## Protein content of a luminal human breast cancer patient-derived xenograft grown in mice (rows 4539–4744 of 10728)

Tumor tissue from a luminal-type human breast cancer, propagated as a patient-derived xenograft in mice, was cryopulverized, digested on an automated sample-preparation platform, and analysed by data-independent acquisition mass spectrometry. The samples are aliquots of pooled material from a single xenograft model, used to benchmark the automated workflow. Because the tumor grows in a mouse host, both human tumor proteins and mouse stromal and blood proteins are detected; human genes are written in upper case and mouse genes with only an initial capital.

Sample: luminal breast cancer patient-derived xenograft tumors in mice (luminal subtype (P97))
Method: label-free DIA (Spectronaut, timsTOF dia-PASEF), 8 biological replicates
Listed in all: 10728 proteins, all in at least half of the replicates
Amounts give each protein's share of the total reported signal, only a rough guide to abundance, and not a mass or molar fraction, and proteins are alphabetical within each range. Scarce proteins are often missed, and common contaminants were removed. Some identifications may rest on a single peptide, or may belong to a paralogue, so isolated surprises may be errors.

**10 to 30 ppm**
Alpha-actinin-2 (Actn2) [Q9JI91] from Mus musculus
Acylphosphatase-1 (ACYP1) [P07311] from Homo sapiens
Aftiphilin (AFTPH) [Q6ULP2] from Homo sapiens
A-kinase anchor protein 9 (AKAP9) [Q99996] from Homo sapiens
Mitochondrial 10-formyltetrahydrofolate dehydrogenase (ALDH1L2) [Q3SY69] from Homo sapiens
Angiopoietin-related protein 2 (Angptl2) [Q9R045] from Mus musculus
E3 ubiquitin-protein ligase ARIH2 (ARIH2) [O95376] from Homo sapiens
Beta-arrestin-2 (ARRB2) [P32121] from Homo sapiens
Ankyrin repeat and SOCS box protein 6 (ASB6) [Q9NWX5] from Homo sapiens
Calcium-transporting ATPase type 2C member 1 (ATP2C1) [P98194] from Homo sapiens
ATP synthase peripheral stalk subunit F6, mitochondrial (Atp5pf) [P97450] from Mus musculus
V-type proton ATPase subunit B, brain isoform (Atp6v1b2) [P62814] from Mus musculus
Autism susceptibility gene 2 protein (AUTS2) [Q8WXX7] from Homo sapiens
Bromodomain adjacent to zinc finger domain protein 2A (BAZ2A) [Q9UIF9] from Homo sapiens
Biogenesis of lysosome-related organelles complex 1 subunit 4 (BLOC1S4) [Q9NUP1] from Homo sapiens
Bridge-like lipid transfer protein family member 3A (BLTP3A) [Q6BDS2] from Homo sapiens
BolA-like protein 1 (BOLA1) [Q9Y3E2] from Homo sapiens
BLOC-1-related complex subunit 5 (BORCS5) [Q969J3] from Homo sapiens
Biotinidase (BTD) [P43251] from Homo sapiens
UPF0688 protein C1orf174 (C1orf174) [Q8IYL3] from Homo sapiens
C2 domain-containing protein 5 (C2CD5) [Q86YS7] from Homo sapiens
UPF0538 protein C2orf76 (C2orf76) [Q3KRA6] from Homo sapiens
Cysteine--tRNA ligase, cytoplasmic (Cars1) [Q9ER72] from Mus musculus
CD109 antigen (CD109) [Q6YHK3] from Homo sapiens
Platelet glycoprotein 4 (CD36) [P16671] from Homo sapiens
Cell division cycle protein 23 homolog (Cdc23) [Q8BGZ4] from Mus musculus
Centrin-2 (CETN2) [P41208] from Homo sapiens
Cofilin-2 (CFL2) [Q9Y281] from Homo sapiens
Chromodomain-helicase-DNA-binding protein 1 (CHD1) [O14646] from Homo sapiens
Clathrin heavy chain 1 (Cltc) [Q68FD5] from Mus musculus
Bifunctional coenzyme A synthase (Coasy) [Q9DBL7] from Mus musculus
Collagen alpha-1(V) chain (Col5a1) [O88207] from Mus musculus
Collagen alpha-6(VI) chain (COL6A6) [A6NMZ7] from Homo sapiens
COMM domain-containing protein 6 (COMMD6) [Q7Z4G1] from Homo sapiens
CREB-binding protein (CREBBP) [Q92793] from Homo sapiens
Cartilage-associated protein (Crtap) [Q9CYD3] from Mus musculus
CTTNBP2 N-terminal-like protein (CTTNBP2NL) [Q9P2B4] from Homo sapiens
Lipoamide acyltransferase component of branched-chain alpha-keto acid dehydrogenase complex, mitochondrial (Dbt) [P53395] from Mus musculus
Probable ATP-dependent RNA helicase DDX10 (DDX10) [Q13206] from Homo sapiens
ATP-dependent RNA helicase DDX3X (Ddx3x) [Q62167] from Mus musculus
ATP-dependent RNA helicase DDX54 (DDX54) [Q8TDD1] from Homo sapiens
DENN domain-containing protein 4C (DENND4C) [Q5VZ89] from Homo sapiens
DENN domain-containing protein 4C (Dennd4c) [A6H8H2] from Mus musculus
ATP-dependent RNA helicase A (Dhx9) [O70133] from Mus musculus
Protein diaphanous homolog 1 (Diaph1) [O08808] from Mus musculus
ATP synthase subunit s, mitochondrial (DMAC2L) [Q99766] from Homo sapiens
DnaJ homolog subfamily B member 12 (DNAJB12) [Q9NXW2] from Homo sapiens
Dedicator of cytokinesis protein 1 (DOCK1) [Q14185] from Homo sapiens
Dedicator of cytokinesis protein 8 (Dock8) [Q8C147] from Mus musculus
2-(3-amino-3-carboxypropyl)histidine synthase subunit 1 (DPH1) [Q9BZG8] from Homo sapiens
Early endosome antigen 1 (Eea1) [Q8BL66] from Mus musculus
Eukaryotic translation initiation factor 3 subunit G (Eif3g) [Q9Z1D1] from Mus musculus
Eukaryotic translation initiation factor 4 gamma 3 (EIF4G3) [O43432] from Homo sapiens
Elongator complex protein 5 (ELP5) [Q8TE02] from Homo sapiens
Epsin-3 (EPN3) [Q9H201] from Homo sapiens
Erlin-1 (ERLIN1) [O75477] from Homo sapiens
Exosome complex component RRP42 (EXOSC7) [Q15024] from Homo sapiens
Protein FAM98C (FAM98C) [Q17RN3] from Homo sapiens
Bis(5'-adenosyl)-triphosphatase (FHIT) [P49789] from Homo sapiens
FERM domain-containing protein 8 (FRMD8) [Q9BZ67] from Homo sapiens
Glycine cleavage system H protein, mitochondrial (GCSH) [P23434] from Homo sapiens
Gem-associated protein 7 (GEMIN7) [Q9H840] from Homo sapiens
Glutathione synthetase (Gss) [P51855] from Mus musculus
General transcription factor 3C polypeptide 5 (GTF3C5) [Q9Y5Q8] from Homo sapiens
Beta-glucuronidase (Gusb) [P12265] from Mus musculus
H-2 class I histocompatibility antigen, Q10 alpha chain (H2-Q10) [P01898] from Mus musculus
HMG domain-containing protein 4 (HMGXB4) [Q9UGU5] from Homo sapiens
Hematopoietic prostaglandin D synthase (Hpgds) [Q9JHF7] from Mus musculus
Estradiol 17-beta-dehydrogenase 11 (Hsd17b11) [Q9EQ06] from Mus musculus
3-keto-steroid reductase/17-beta-hydroxysteroid dehydrogenase 7 (HSD17B7) [P56937] from Homo sapiens
Heat shock protein beta-8 (HSPB8) [Q9UJY1] from Homo sapiens
Isoamyl acetate-hydrolyzing esterase 1 homolog (Iah1) [Q9DB29] from Mus musculus
Islet cell autoantigen 1 (ICA1) [Q05084] from Homo sapiens
Insulin-degrading enzyme (Ide) [Q9JHR7] from Mus musculus
Antiviral innate immune response effector IFIT1 (Ifit1) [Q64282] from Mus musculus
Insulin-like growth factor-binding protein complex acid labile subunit (Igfals) [P70389] from Mus musculus
Integrator complex subunit 10 (INTS10) [Q9NVR2] from Homo sapiens
Interferon-stimulated gene 20 kDa protein (ISG20) [Q96AZ6] from Homo sapiens
Pre-mRNA-splicing factor ISY1 homolog (ISY1) [Q9ULR0] from Homo sapiens
Inositol 1,4,5-trisphosphate-gated calcium channel ITPR1 (ITPR1) [Q14643] from Homo sapiens
Far upstream element-binding protein 2 (Khsrp) [Q3U0V1] from Mus musculus
Kinesin-like protein KIF16B (KIF16B) [Q96L93] from Homo sapiens
Chromosome-associated kinesin KIF4A (KIF4A) [O95239] from Homo sapiens
Plasma kallikrein (Klkb1) [P26262] from Mus musculus
Cytosol aminopeptidase (Lap3) [Q9CPY7] from Mus musculus
Ribosomal biogenesis protein LAS1L (LAS1L) [Q9Y4W2] from Homo sapiens
Beta-1,3-N-acetylglucosaminyltransferase lunatic fringe (LFNG) [Q8NES3] from Homo sapiens
Legumain (LGMN) [Q99538] from Homo sapiens
Leucine-rich repeats and immunoglobulin-like domains protein 1 (LRIG1) [Q96JA1] from Homo sapiens
NAD-dependent malic enzyme, mitochondrial (Me2) [Q99KE1] from Mus musculus
Lactadherin (Mfge8) [P21956] from Mus musculus
3-mercaptopyruvate sulfurtransferase (Mpst) [Q99J99] from Mus musculus
MORF4 family-associated protein 1 (MRFAP1) [Q9Y605] from Homo sapiens
Small ribosomal subunit protein bS6m (MRPS6) [P82932] from Homo sapiens
Homeobox protein MSX-2 (MSX2) [P35548] from Homo sapiens
Metastasis-associated protein MTA1 (MTA1) [Q13330] from Homo sapiens
Myotubularin (MTM1) [Q13496] from Homo sapiens
Phosphatidylinositol-3,5-bisphosphate 3-phosphatase MTMR2 (MTMR2) [Q13614] from Homo sapiens
Serine/threonine-protein kinase mTOR (MTOR) [P42345] from Homo sapiens
Myb-binding protein 1A (Mybbp1a) [Q7TPV4] from Mus musculus
H/ACA ribonucleoprotein complex non-core subunit NAF1 (NAF1) [Q96HR8] from Homo sapiens
Alpha-N-acetylgalactosaminidase (Naga) [Q9QWR8] from Mus musculus
Nuclear receptor corepressor 2 (NCOR2) [Q9Y618] from Homo sapiens
Nuclear distribution protein nudE homolog 1 (NDE1) [Q9NXR1] from Homo sapiens
Nuclear factor NF-kappa-B p100 subunit (NFKB2) [Q00653] from Homo sapiens
Nipped-B-like protein (NIPBL) [Q6KC79] from Homo sapiens
NF-kappa-B-repressing factor (NKRF) [O15226] from Homo sapiens
Nuclear receptor-binding protein 2 (NRBP2) [Q9NSY0] from Homo sapiens
Histone-lysine N-methyltransferase NSD3 (NSD3) [Q9BZ95] from Homo sapiens
2-oxoglutarate dehydrogenase complex component E1 (Ogdh) [Q60597] from Mus musculus
ORM1-like protein 2 (Ormdl2) [Q9CQZ0] from Mus musculus
Esterase OVCA2 (OVCA2) [Q8WZ82] from Homo sapiens
Protein kinase C and casein kinase substrate in neurons protein 2 (Pacsin2) [Q9WVE8] from Mus musculus
PALM2-AKAP2 fusion protein (Pakap) [O54931] from Mus musculus
Pyruvate dehydrogenase E1 component subunit beta, mitochondrial (Pdhb) [Q9D051] from Mus musculus
Peroxisomal targeting signal 1 receptor (PEX5) [P50542] from Homo sapiens
ATP-dependent 6-phosphofructokinase, liver type (Pfkl) [P12382] from Mus musculus
Glycerol-3-phosphate phosphatase (Pgp) [Q8CHP8] from Mus musculus
PHD finger protein 23 (PHF23) [Q9BUL5] from Homo sapiens
PHD finger protein 6 (PHF6) [Q8IWS0] from Homo sapiens
Phosphorylase b kinase regulatory subunit alpha, liver isoform (PHKA2) [P46019] from Homo sapiens
Phosphatidylinositol 4-kinase alpha (PI4KA) [P42356] from Homo sapiens
1-phosphatidylinositol 4,5-bisphosphate phosphodiesterase beta-4 (PLCB4) [Q15147] from Homo sapiens
Pleckstrin homology domain-containing family A member 1 (PLEKHA1) [Q9HB21] from Homo sapiens
Pleiotropic regulator 1 (Plrg1) [Q922V4] from Mus musculus
DNA polymerase delta subunit 3 (POLD3) [Q15054] from Homo sapiens
DNA-directed RNA polymerase III subunit RPC1 (POLR3A) [O14802] from Homo sapiens
DNA-directed RNA polymerase III subunit RPC5 (POLR3E) [Q9NVU0] from Homo sapiens
Serum paraoxonase/lactonase 3 (Pon3) [Q62087] from Mus musculus
Periostin (POSTN) [Q15063] from Homo sapiens
Liprin-alpha-1 (PPFIA1) [Q13136] from Homo sapiens
Liprin-beta-1 (PPFIBP1) [Q86W92] from Homo sapiens
Protein phosphatase 1J (PPM1J) [Q5JR12] from Homo sapiens
5'-AMP-activated protein kinase subunit gamma-1 (PRKAG1) [P54619] from Homo sapiens
Protein kinase C iota type (PRKCI) [P41743] from Homo sapiens
Proteasome activator complex subunit 4 (PSME4) [Q14997] from Homo sapiens
Proteasome assembly chaperone 4 (Psmg4) [P0C7N9] from Mus musculus
Periodic tryptophan protein 2 homolog (Pwp2) [Q8BU03] from Mus musculus
Glutamine--tRNA ligase (Qars1) [Q8BML9] from Mus musculus
Rab5 GDP/GTP exchange factor (RABGEF1) [Q9UJ41] from Homo sapiens
Probable arginine--tRNA ligase, mitochondrial (RARS2) [Q5T160] from Homo sapiens
RNA-binding protein 5 (Rbm5) [Q91YE7] from Mus musculus
Recombining binding protein suppressor of hairless (Rbpj) [P31266] from Mus musculus
Regulator of chromosome condensation (Rcc1) [Q8VE37] from Mus musculus
Receptor-interacting serine/threonine-protein kinase 1 (RIPK1) [Q13546] from Homo sapiens
E3 ubiquitin-protein ligase RNF113A (RNF113A) [O15541] from Homo sapiens
RING finger protein 113B (RNF113B) [Q8IZP6] from Homo sapiens
Ribosome production factor 1 (RPF1) [Q9H9Y2] from Homo sapiens
Ribonuclease P protein subunit p38 (RPP38) [P78345] from Homo sapiens
Pseudouridylate synthase RPUSD2 (RPUSD2) [Q8IZ73] from Homo sapiens
Retinoic acid receptor RXR-beta (RXRB) [P28702] from Homo sapiens
Sorting and assembly machinery component 50 homolog (Samm50) [Q8BGH2] from Mus musculus
Histone deacetylase complex subunit SAP130 (SAP130) [Q9H0E3] from Homo sapiens
Myotubularin-related protein 5 (SBF1) [O95248] from Homo sapiens
Syndecan-4 (SDC4) [P31431] from Homo sapiens
Protein Shroom3 (SHROOM3) [Q8TF72] from Homo sapiens
Sialoadhesin (Siglec1) [Q62230] from Mus musculus
Proton-coupled zinc antiporter SLC30A9, mitochondrial (SLC30A9) [Q6PML9] from Homo sapiens
Choline transporter-like protein 2 (SLC44A2) [Q8IWA5] from Homo sapiens
Ribosome biogenesis protein SLX9 homolog (SLX9) [Q9NSI2] from Homo sapiens
Structural maintenance of chromosomes protein 6 (SMC6) [Q96SB8] from Homo sapiens
Structural maintenance of chromosomes flexible hinge domain-containing protein 1 (SMCHD1) [A6NHR9] from Homo sapiens
Sphingomyelin phosphodiesterase 4 (SMPD4) [Q9NXE4] from Homo sapiens
Snurportin-1 (SNUPN) [O95149] from Homo sapiens
Sorting nexin-1 (Snx1) [Q9WV80] from Mus musculus
Sorbin and SH3 domain-containing protein 2 (Sorbs2) [Q3UTJ2] from Mus musculus
Sperm-associated antigen 7 (SPAG7) [O75391] from Homo sapiens
Signal peptidase complex subunit 1 (SPCS1) [Q9Y6A9] from Homo sapiens
Signal peptide peptidase-like 2C (SPPL2C) [Q8IUH8] from Homo sapiens
Spermidine synthase (Srm) [Q64674] from Mus musculus
Stabilin-1 (Stab1) [Q8R4Y4] from Mus musculus
Serine/threonine-protein kinase 38 (STK38) [Q15208] from Homo sapiens
Striatin-interacting protein 1 (STRIP1) [Q5VSL9] from Homo sapiens
Striatin-4 (STRN4) [Q9NRL3] from Homo sapiens
Syntaxin-16 (STX16) [O14662] from Homo sapiens
Synaptogyrin-2 (SYNGR2) [O43760] from Homo sapiens
TAR DNA-binding protein 43 (TARDBP) [Q13148] from Homo sapiens
Protein TASOR (TASOR) [Q9UK61] from Homo sapiens
Transcription elongation factor A protein-like 5 (TCEAL5/TCEAL3) [Q5H9L2] from Homo sapiens
Treacle protein (Tcof1) [O08784] from Mus musculus
Acyl-coenzyme A thioesterase THEM4 (THEM4) [Q5T1C6] from Homo sapiens
Threonine synthase-like 1 (THNSL1) [Q8IYQ7] from Homo sapiens
Mitochondrial import inner membrane translocase subunit Tim23 (TIMM23) [O14925] from Homo sapiens
Complex I assembly factor TIMMDC1, mitochondrial (TIMMDC1) [Q9NPL8] from Homo sapiens
Thymidine kinase, cytosolic (TK1) [P04183] from Homo sapiens
Delta(14)-sterol reductase TM7SF2 (TM7SF2) [O76062] from Homo sapiens
Trinucleotide repeat-containing gene 6B protein (TNRC6B) [Q9UPQ9] from Homo sapiens
Tensin-1 (TNS1) [Q9HBL0] from Homo sapiens
Mitochondrial import receptor subunit TOM34 (Tomm34) [Q9CYG7] from Mus musculus
Torsin-1A-interacting protein 1 (Tor1aip1) [Q921T2] from Mus musculus
Torsin-2A (TOR2A) [Q5JU69] from Homo sapiens
tRNA 2'-phosphotransferase 1 (TRPT1) [Q86TN4] from Homo sapiens
Translocator protein (TSPO) [P30536] from Homo sapiens
Tetratricopeptide repeat protein 39B (TTC39B) [Q5VTQ0] from Homo sapiens
UBX domain-containing protein 2B (UBXN2B) [Q14CS0] from Homo sapiens
U3 small nucleolar RNA-associated protein 25 homolog (UTP25) [Q68CQ4] from Homo sapiens
Transcription cofactor vestigial-like protein 4 (VGLL4) [Q14135] from Homo sapiens
Vacuolar protein sorting-associated protein 41 homolog (VPS41) [P49754] from Homo sapiens
Vesicle transport through interaction with t-SNAREs homolog 1B (VTI1B) [Q9UEU0] from Homo sapiens
WD repeat-containing protein 74 (WDR74) [Q6RFH5] from Homo sapiens
E3 ubiquitin-protein ligase XIAP (XIAP) [P98170] from Homo sapiens
Zinc finger CCCH domain-containing protein 7B (ZC3H7B) [Q9UGR2] from Homo sapiens
Zinc finger C3HC-type protein 1 (ZC3HC1) [Q86WB0] from Homo sapiens
Zinc finger protein 318 (ZNF318) [Q5VUA4] from Homo sapiens
Zinc finger protein 687 (ZNF687) [Q8N1G0] from Homo sapiens
Zinc finger HIT domain-containing protein 2 (ZNHIT2) [Q9UHR6] from Homo sapiens